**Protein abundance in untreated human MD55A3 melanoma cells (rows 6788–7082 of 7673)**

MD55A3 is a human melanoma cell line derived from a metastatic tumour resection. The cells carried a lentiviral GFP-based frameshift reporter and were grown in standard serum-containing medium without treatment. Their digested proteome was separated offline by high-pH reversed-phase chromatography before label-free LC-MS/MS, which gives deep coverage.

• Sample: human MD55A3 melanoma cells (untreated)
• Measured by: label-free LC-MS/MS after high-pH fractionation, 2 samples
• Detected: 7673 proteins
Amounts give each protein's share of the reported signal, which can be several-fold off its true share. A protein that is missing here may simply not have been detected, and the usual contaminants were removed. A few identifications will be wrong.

{"gene": "CRYAB", "amount (ppm)": 1}
{"gene": "SLC15A4", "amount (ppm)": 1}
{"gene": "CPNE7", "amount (ppm)": 1}
{"gene": "ATP6V0A2", "amount (ppm)": 1}
{"gene": "TLE4", "amount (ppm)": 1}
{"gene": "CCM2", "amount (ppm)": 1}
{"gene": "HECTD4", "amount (ppm)": 1}
{"gene": "LIAS", "amount (ppm)": 0.99}
{"gene": "FBXO21", "amount (ppm)": 0.99}
{"gene": "AKIP1", "amount (ppm)": 0.99}
{"gene": "KCNAB2", "amount (ppm)": 0.99}
{"gene": "TYW5", "amount (ppm)": 0.99}
{"gene": "NAA40", "amount (ppm)": 0.99}
{"gene": "UBIAD1", "amount (ppm)": 0.99}
{"gene": "BRSK1", "amount (ppm)": 0.99}
{"gene": "LRIG3", "amount (ppm)": 0.99}
{"gene": "KCNQ5", "amount (ppm)": 0.99}
{"gene": "ITPRIPL2", "amount (ppm)": 0.99}
{"gene": "CMIP", "amount (ppm)": 0.99}
{"gene": "CTSF", "amount (ppm)": 0.99}
{"gene": "PDZD11", "amount (ppm)": 0.99}
{"gene": "ADNP2", "amount (ppm)": 0.98}
{"gene": "CNOT7", "amount (ppm)": 0.98}
{"gene": "ATP7A", "amount (ppm)": 0.98}
{"gene": "DDX49", "amount (ppm)": 0.98}
{"gene": "BMAL1", "amount (ppm)": 0.98}
{"gene": "TUBGCP5", "amount (ppm)": 0.98}
{"gene": "FAT4", "amount (ppm)": 0.98}
{"gene": "DGCR6L/DGCR6", "amount (ppm)": 0.98}
{"gene": "TTL", "amount (ppm)": 0.97}
{"gene": "SUPT7L", "amount (ppm)": 0.97}
{"gene": "STK11", "amount (ppm)": 0.97}
{"gene": "ADAMTS9", "amount (ppm)": 0.97}
{"gene": "SIRT3", "amount (ppm)": 0.97}
{"gene": "ATP2B3", "amount (ppm)": 0.97}
{"gene": "SLC1A4", "amount (ppm)": 0.97}
{"gene": "KIAA0319L", "amount (ppm)": 0.97}
{"gene": "MAP3K20", "amount (ppm)": 0.97}
{"gene": "CHM", "amount (ppm)": 0.97}
{"gene": "MTMR10", "amount (ppm)": 0.97}
{"gene": "ZNF124", "amount (ppm)": 0.97}
{"gene": "NDEL1", "amount (ppm)": 0.97}
{"gene": "GAS2L3", "amount (ppm)": 0.97}
{"gene": "BUB1", "amount (ppm)": 0.97}
{"gene": "TMEM183A", "amount (ppm)": 0.96}
{"gene": "KMT2E", "amount (ppm)": 0.96}
{"gene": "SLC7A5P1/SLC7A5P2", "amount (ppm)": 0.96}
{"gene": "PPP4R3B", "amount (ppm)": 0.96}
{"gene": "MLXIP", "amount (ppm)": 0.96}
{"gene": "RNPEPL1", "amount (ppm)": 0.96}
{"gene": "TRIM27", "amount (ppm)": 0.96}
{"gene": "SAR1A", "amount (ppm)": 0.96}
{"gene": "MPHOSPH9", "amount (ppm)": 0.95}
{"gene": "PRMT7", "amount (ppm)": 0.95}
{"gene": "PIK3CB", "amount (ppm)": 0.95}
{"gene": "CHAC2", "amount (ppm)": 0.95}
{"gene": "CENPQ", "amount (ppm)": 0.95}
{"gene": "ISCA1", "amount (ppm)": 0.95}
{"gene": "CXCL8", "amount (ppm)": 0.95}
{"gene": "EIF5A2", "amount (ppm)": 0.94}
{"gene": "MINPP1", "amount (ppm)": 0.94}
{"gene": "HIVEP3", "amount (ppm)": 0.94}
{"gene": "MED19", "amount (ppm)": 0.94}
{"gene": "ITGB4", "amount (ppm)": 0.94}
{"gene": "NEIL2", "amount (ppm)": 0.94}
{"gene": "PDSS2", "amount (ppm)": 0.94}
{"gene": "PHF20L1", "amount (ppm)": 0.93}
{"gene": "INTS10", "amount (ppm)": 0.93}
{"gene": "WASF3", "amount (ppm)": 0.93}
{"gene": "NUDT6", "amount (ppm)": 0.93}
{"gene": "COMMD10", "amount (ppm)": 0.93}
{"gene": "BHLHE40", "amount (ppm)": 0.93}
{"gene": "NUDT8", "amount (ppm)": 0.93}
{"gene": "COG3", "amount (ppm)": 0.93}
{"gene": "ZNF121", "amount (ppm)": 0.93}
{"gene": "HDHD3", "amount (ppm)": 0.93}
{"gene": "AZI2", "amount (ppm)": 0.93}
{"gene": "NUDT12", "amount (ppm)": 0.93}
{"gene": "RIPK4", "amount (ppm)": 0.93}
{"gene": "WASHC2C", "amount (ppm)": 0.93}
{"gene": "H3C1/H3-4/H3-5", "amount (ppm)": 0.92}
{"gene": "RBM23", "amount (ppm)": 0.92}
{"gene": "ZNF335", "amount (ppm)": 0.92}
{"gene": "LHFPL2", "amount (ppm)": 0.92}
{"gene": "DNAAF2", "amount (ppm)": 0.92}
{"gene": "GCA", "amount (ppm)": 0.92}
{"gene": "ADIPOR1", "amount (ppm)": 0.92}
{"gene": "NOPCHAP1", "amount (ppm)": 0.92}
{"gene": "ITPKA", "amount (ppm)": 0.92}
{"gene": "OGFOD2", "amount (ppm)": 0.91}
{"gene": "TUBD1", "amount (ppm)": 0.91}
{"gene": "NUDT4B", "amount (ppm)": 0.91}
{"gene": "BRME1", "amount (ppm)": 0.91}
{"gene": "CADM1", "amount (ppm)": 0.91}
{"gene": "DMXL2", "amount (ppm)": 0.91}
{"gene": "HABP4", "amount (ppm)": 0.91}
{"gene": "SCRN2", "amount (ppm)": 0.91}
{"gene": "MARK4", "amount (ppm)": 0.9}
{"gene": "ZNF286A", "amount (ppm)": 0.9}
{"gene": "THY1", "amount (ppm)": 0.9}
{"gene": "FTSJ1", "amount (ppm)": 0.9}
{"gene": "TRIM37", "amount (ppm)": 0.9}
{"gene": "TTC19", "amount (ppm)": 0.9}
{"gene": "BAG1", "amount (ppm)": 0.9}
{"gene": "FBXO7", "amount (ppm)": 0.9}
{"gene": "OSBPL7", "amount (ppm)": 0.9}
{"gene": "ARL4D", "amount (ppm)": 0.9}
{"gene": "USP31", "amount (ppm)": 0.9}
{"gene": "ZFP64", "amount (ppm)": 0.9}
{"gene": "OLFM2", "amount (ppm)": 0.89}
{"gene": "ANKRD50", "amount (ppm)": 0.89}
{"gene": "ZFAT", "amount (ppm)": 0.89}
{"gene": "CHST14", "amount (ppm)": 0.89}
{"gene": "RPL22L1", "amount (ppm)": 0.89}
{"gene": "PCGF3", "amount (ppm)": 0.89}
{"gene": "RBBP8", "amount (ppm)": 0.89}
{"gene": "DERL2", "amount (ppm)": 0.89}
{"gene": "POLL", "amount (ppm)": 0.89}
{"gene": "FAM234B", "amount (ppm)": 0.88}
{"gene": "BBS7", "amount (ppm)": 0.88}
{"gene": "RINT1", "amount (ppm)": 0.88}
{"gene": "CELSR3", "amount (ppm)": 0.88}
{"gene": "ZNF354A", "amount (ppm)": 0.88}
{"gene": "SHROOM4", "amount (ppm)": 0.88}
{"gene": "EEF1AKMT2", "amount (ppm)": 0.88}
{"gene": "MAF", "amount (ppm)": 0.88}
{"gene": "KIZ", "amount (ppm)": 0.88}
{"gene": "SAMD4A", "amount (ppm)": 0.88}
{"gene": "IL1RAP", "amount (ppm)": 0.88}
{"gene": "PHF12", "amount (ppm)": 0.87}
{"gene": "RABGAP1L", "amount (ppm)": 0.87}
{"gene": "INO80D", "amount (ppm)": 0.87}
{"gene": "RASSF7", "amount (ppm)": 0.87}
{"gene": "CTBS", "amount (ppm)": 0.87}
{"gene": "TSTD2", "amount (ppm)": 0.87}
{"gene": "GEN1", "amount (ppm)": 0.87}
{"gene": "LRFN3", "amount (ppm)": 0.87}
{"gene": "ING1", "amount (ppm)": 0.86}
{"gene": "FCHSD1", "amount (ppm)": 0.86}
{"gene": "CCPG1", "amount (ppm)": 0.86}
{"gene": "ATP11A", "amount (ppm)": 0.86}
{"gene": "ATP9A", "amount (ppm)": 0.86}
{"gene": "MTCL3", "amount (ppm)": 0.86}
{"gene": "RNF130", "amount (ppm)": 0.86}
{"gene": "SLC7A6", "amount (ppm)": 0.86}
{"gene": "TCF7L2", "amount (ppm)": 0.86}
{"gene": "AIFM2", "amount (ppm)": 0.86}
{"gene": "DERL1", "amount (ppm)": 0.86}
{"gene": "FMN2", "amount (ppm)": 0.85}
{"gene": "LDAH", "amount (ppm)": 0.85}
{"gene": "CCDC28B", "amount (ppm)": 0.85}
{"gene": "PRORP", "amount (ppm)": 0.85}
{"gene": "PIGG", "amount (ppm)": 0.85}
{"gene": "GK", "amount (ppm)": 0.85}
{"gene": "YDJC", "amount (ppm)": 0.85}
{"gene": "MIER2", "amount (ppm)": 0.85}
{"gene": "HOXA3/HOXB3/HOXD3", "amount (ppm)": 0.85}
{"gene": "KIF6", "amount (ppm)": 0.85}
{"gene": "THADA", "amount (ppm)": 0.85}
{"gene": "PACS2", "amount (ppm)": 0.84}
{"gene": "PHKG2", "amount (ppm)": 0.84}
{"gene": "TPGS1", "amount (ppm)": 0.84}
{"gene": "NDOR1", "amount (ppm)": 0.84}
{"gene": "NAA80", "amount (ppm)": 0.84}
{"gene": "DCLRE1A", "amount (ppm)": 0.84}
{"gene": "ZNF260", "amount (ppm)": 0.84}
{"gene": "ZBED6", "amount (ppm)": 0.84}
{"gene": "FOXM1", "amount (ppm)": 0.84}
{"gene": "RGS7", "amount (ppm)": 0.84}
{"gene": "DEF8", "amount (ppm)": 0.84}
{"gene": "LNX2", "amount (ppm)": 0.83}
{"gene": "ANAPC4", "amount (ppm)": 0.83}
{"gene": "RAD54B", "amount (ppm)": 0.83}
{"gene": "ING5", "amount (ppm)": 0.83}
{"gene": "MKS1", "amount (ppm)": 0.83}
{"gene": "GLMP", "amount (ppm)": 0.83}
{"gene": "RNF168", "amount (ppm)": 0.83}
{"gene": "ALS2", "amount (ppm)": 0.83}
{"gene": "RNF113A", "amount (ppm)": 0.83}
{"gene": "MYT1", "amount (ppm)": 0.83}
{"gene": "CREBZF", "amount (ppm)": 0.83}
{"gene": "SKAP2", "amount (ppm)": 0.82}
{"gene": "GARRE1", "amount (ppm)": 0.82}
{"gene": "CREM", "amount (ppm)": 0.82}
{"gene": "NAA16", "amount (ppm)": 0.82}
{"gene": "RNF14", "amount (ppm)": 0.82}
{"gene": "SEPTIN3", "amount (ppm)": 0.82}
{"gene": "PRAG1", "amount (ppm)": 0.82}
{"gene": "RITA1", "amount (ppm)": 0.82}
{"gene": "RALGAPA2", "amount (ppm)": 0.82}
{"gene": "HSD17B7", "amount (ppm)": 0.82}
{"gene": "HOXB7", "amount (ppm)": 0.82}
{"gene": "CPAP", "amount (ppm)": 0.81}
{"gene": "CCDC85C", "amount (ppm)": 0.81}
{"gene": "VRK3", "amount (ppm)": 0.81}
{"gene": "DAAM1", "amount (ppm)": 0.81}
{"gene": "OBI1", "amount (ppm)": 0.8}
{"gene": "B4GALT5", "amount (ppm)": 0.8}
{"gene": "ASF1B", "amount (ppm)": 0.8}
{"gene": "PNPLA8", "amount (ppm)": 0.8}
{"gene": "FIZ1", "amount (ppm)": 0.8}
{"gene": "KDM4C", "amount (ppm)": 0.8}
{"gene": "FBXO3", "amount (ppm)": 0.8}
{"gene": "ITM2C", "amount (ppm)": 0.8}
{"gene": "ACVR1", "amount (ppm)": 0.8}
{"gene": "MON1B", "amount (ppm)": 0.8}
{"gene": "BCL2L13", "amount (ppm)": 0.79}
{"gene": "TGFB2", "amount (ppm)": 0.79}
{"gene": "TCF4", "amount (ppm)": 0.79}
{"gene": "AVPI1", "amount (ppm)": 0.79}
{"gene": "ZNF251", "amount (ppm)": 0.79}
{"gene": "TNK2", "amount (ppm)": 0.79}
{"gene": "WDFY2", "amount (ppm)": 0.79}
{"gene": "TOPORS", "amount (ppm)": 0.79}
{"gene": "TMCO1", "amount (ppm)": 0.79}
{"gene": "N4BP2L2", "amount (ppm)": 0.78}
{"gene": "ZNF407", "amount (ppm)": 0.78}
{"gene": "LMTK2", "amount (ppm)": 0.78}
{"gene": "RBAK", "amount (ppm)": 0.78}
{"gene": "LIPT2", "amount (ppm)": 0.77}
{"gene": "NARF", "amount (ppm)": 0.77}
{"gene": "AMMECR1", "amount (ppm)": 0.77}
{"gene": "KIF5C", "amount (ppm)": 0.77}
{"gene": "ALDH5A1", "amount (ppm)": 0.77}
{"gene": "CEP120", "amount (ppm)": 0.77}
{"gene": "ZFPM1", "amount (ppm)": 0.77}
{"gene": "EGFR", "amount (ppm)": 0.77}
{"gene": "PDLIM3", "amount (ppm)": 0.77}
{"gene": "PALB2", "amount (ppm)": 0.77}
{"gene": "SELENON", "amount (ppm)": 0.77}
{"gene": "UCK1", "amount (ppm)": 0.76}
{"gene": "ZNF576", "amount (ppm)": 0.76}
{"gene": "PARS2", "amount (ppm)": 0.76}
{"gene": "CLDN12", "amount (ppm)": 0.76}
{"gene": "AP1AR", "amount (ppm)": 0.76}
{"gene": "ADCY3", "amount (ppm)": 0.76}
{"gene": "FBXL12", "amount (ppm)": 0.75}
{"gene": "EVI5L", "amount (ppm)": 0.75}
{"gene": "WDR35", "amount (ppm)": 0.75}
{"gene": "TRIB1", "amount (ppm)": 0.75}
{"gene": "GALNS", "amount (ppm)": 0.75}
{"gene": "PTS", "amount (ppm)": 0.75}
{"gene": "SP2", "amount (ppm)": 0.75}
{"gene": "ITPR1", "amount (ppm)": 0.74}
{"gene": "FBXO22", "amount (ppm)": 0.74}
{"gene": "NR1D1", "amount (ppm)": 0.74}
{"gene": "MND1", "amount (ppm)": 0.74}
{"gene": "TECPR2", "amount (ppm)": 0.74}
{"gene": "PRKD3", "amount (ppm)": 0.74}
{"gene": "DTWD1", "amount (ppm)": 0.74}
{"gene": "DHRS7B", "amount (ppm)": 0.74}
{"gene": "BRIP1", "amount (ppm)": 0.73}
{"gene": "LIN52", "amount (ppm)": 0.73}
{"gene": "EBF3", "amount (ppm)": 0.73}
{"gene": "TWNK", "amount (ppm)": 0.73}
{"gene": "JRKL", "amount (ppm)": 0.73}
{"gene": "DDHD2", "amount (ppm)": 0.73}
{"gene": "KLHL42", "amount (ppm)": 0.73}
{"gene": "TMED1", "amount (ppm)": 0.73}
{"gene": "SELENOH", "amount (ppm)": 0.73}
{"gene": "FLT1", "amount (ppm)": 0.72}
{"gene": "ZNF654", "amount (ppm)": 0.72}
{"gene": "PPP1R13B", "amount (ppm)": 0.72}
{"gene": "PICK1", "amount (ppm)": 0.72}
{"gene": "TCEAL8", "amount (ppm)": 0.72}
{"gene": "PELI2", "amount (ppm)": 0.72}
{"gene": "XRCC2", "amount (ppm)": 0.72}
{"gene": "NFIA", "amount (ppm)": 0.72}
{"gene": "FOXF1", "amount (ppm)": 0.72}
{"gene": "BTBD2", "amount (ppm)": 0.72}
{"gene": "KIF17", "amount (ppm)": 0.71}
{"gene": "PLXNB1", "amount (ppm)": 0.71}
{"gene": "ALKBH8", "amount (ppm)": 0.71}
{"gene": "YAF2", "amount (ppm)": 0.71}
{"gene": "KIAA0232", "amount (ppm)": 0.71}
{"gene": "ANO6", "amount (ppm)": 0.71}
{"gene": "CCDC28A", "amount (ppm)": 0.71}
{"gene": "AMZ2", "amount (ppm)": 0.71}
{"gene": "HOXC8/HOXB8", "amount (ppm)": 0.71}
{"gene": "ANKRD13D", "amount (ppm)": 0.71}
{"gene": "USP22/USP27X", "amount (ppm)": 0.71}
{"gene": "TBX3", "amount (ppm)": 0.71}
{"gene": "CASP8", "amount (ppm)": 0.71}
{"gene": "TMEM100", "amount (ppm)": 0.71}
{"gene": "LARP1B", "amount (ppm)": 0.71}
{"gene": "CLIP3", "amount (ppm)": 0.7}
{"gene": "MLPH", "amount (ppm)": 0.7}
{"gene": "BMPR2", "amount (ppm)": 0.7}
{"gene": "E2F8", "amount (ppm)": 0.7}
{"gene": "CHSY1", "amount (ppm)": 0.7}
{"gene": "DGUOK", "amount (ppm)": 0.7}
{"gene": "FZD7/FZD2", "amount (ppm)": 0.7}
{"gene": "TGFB1", "amount (ppm)": 0.7}
{"gene": "AXIN1", "amount (ppm)": 0.7}
{"gene": "DCAF11", "amount (ppm)": 0.7}